Title: Saccharomyces cerevisiae HXT7 High-affinity hexose transporter HXT7

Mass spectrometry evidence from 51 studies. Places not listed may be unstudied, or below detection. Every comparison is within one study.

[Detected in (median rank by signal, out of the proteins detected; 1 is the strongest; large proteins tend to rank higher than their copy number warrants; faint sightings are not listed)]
cultured cells: #750 of 3200 (37 studies, middle half 490 to 1100)

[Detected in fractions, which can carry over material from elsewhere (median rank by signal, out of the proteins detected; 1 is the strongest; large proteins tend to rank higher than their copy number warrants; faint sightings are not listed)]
cultured cells, vacuolar membrane: #58 of 2600 (1 study)
cultured cells, mitochondria: #120 of 2900 (4 studies, 72 to 430)
cultured cells, insoluble fraction: #140 of 3300 (1 study)
cultured cells, carbonate-washed membranes: #160 of 2900 (1 study)
cultured cells, chromatin: #470 of 4600 (1 study)
cultured cells, nucleus: #480 of 3400 (1 study)
cultured cells, crude membranes: #500 of 3500 (1 study)
cultured cells, ER membranes, Rtn1 immunoisolation: #580 of 2300 (1 study)
cultured cells, vacuoles: #560 of 2000 (1 study)
cultured cells, ER membranes, Elo3 immunoisolation: #610 of 2100 (1 study)

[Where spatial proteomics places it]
plasma membrane: yeast cells

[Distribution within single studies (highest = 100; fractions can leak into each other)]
fractions of cultured cells: carbonate-washed membranes 100, ER membranes, Rtn1 immunoisolation 71, crude membranes 40, whole 21

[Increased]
soluble fraction of Saccharomyces cerevisiae cultures; 37 °C for 30 min vs 25 °C: 17x (n=6)
Saccharomyces cerevisiae BY4741 yeast cells; spe1 deletion vs wild type, both under 6 h nitrogen starvation: 2.2x (n=4)
Saccharomyces cerevisiae BY4741 cells grown in YPD; 41°C for 4 h vs 25°C, in wild-type: 3.3x (n=3)

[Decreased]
Saccharomyces cerevisiae chemostat cultures at dilution rate 0.2 per hour; nitrogen limitation (C/N 30) vs carbon limitation: 1.6x (n=2)
Saccharomyces cerevisiae chemostat cultures at dilution rate 0.2 per hour; nitrogen limitation (C/N 50) vs carbon limitation: 3.6x (n=2)
Saccharomyces cerevisiae chemostat cultures at dilution rate 0.2 per hour; nitrogen limitation (C/N 115) vs carbon limitation: 9.7x (n=2)
Saccharomyces cerevisiae cells grown in synthetic complete glucose medium; ups1Δ vs wild type: 2.3x (n=4)
chromatin fraction of alpha-factor G1-arrested Saccharomyces cerevisiae cells; Zeocin vs untreated, in wild-type cells: 1.3x (n=3)
Saccharomyces cerevisiae cells; 30 min recovery vs YPE growth, wild type: 1.6x (n=3)
Saccharomyces cerevisiae cells; 2 h recovery vs YPE growth, wild type: 3.4x (n=3)
exponentially growing Saccharomyces cerevisiae W303 cells in YEPD medium at 25 °C; ubc4 deletion vs wild type: 1.6x (n=3)
clarified lysate of Saccharomyces cerevisiae BY4742 cells from log-phase culture; desiccated and rehydrated soluble fraction vs total lysate: 2.8x (n=3)
mitochondria isolated from Saccharomyces cerevisiae YPH499 cells; 37 °C vs 23 °C in wild type: 3.3x (n=4)

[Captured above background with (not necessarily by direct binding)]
FTP affinity purifications from Saccharomyces cerevisiae cells; wild-type uS5-FTP pull-down vs FTP alone: quantified only in uS5 wild type (n=4)
cobalt-affinity pull-downs from UV-irradiated Saccharomyces cerevisiae W303 cells; His-Hsc82 pull-down vs untagged strain pull-down: 2.6x (n=3)
Xrn1-TAP affinity purifications from Saccharomyces cerevisiae (BY4741 background) vs total cell extracts of Saccharomyces cerevisiae Xrn1-TAP strain (BY4741 background); Xrn1-TAP eluate vs total cell extract, post-diauxic shift: 4.3x (n=3)
streptavidin pull-downs of biotinylated proteins from isolated mitochondria of Saccharomyces cerevisiae; intermembrane space APEX vs no APEX, wild type: quantified only in WT IMS-APEX (n=4)

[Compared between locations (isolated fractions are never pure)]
Saccharomyces cerevisiae cells expressing Elo3 bait grown in SCD complete medium; Elo3-isolated ER membranes vs whole cell lysate: 15x higher (n=3)
Saccharomyces cerevisiae cells expressing Rtn1 bait grown in SCD complete medium; Rtn1-isolated ER membranes vs whole cell lysate: 17x higher (n=3)

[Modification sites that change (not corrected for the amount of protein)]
T556 phosphorylation (P39004): Saccharomyces cerevisiae cells grown in SD medium; 8 days of starvation vs exponential growth, both untreated: 2.3x higher (n=3)
T556 phosphorylation (P39004): Saccharomyces cerevisiae cells grown in SD medium; heat shock vs exponential growth, both untreated: 4.2x higher (n=3)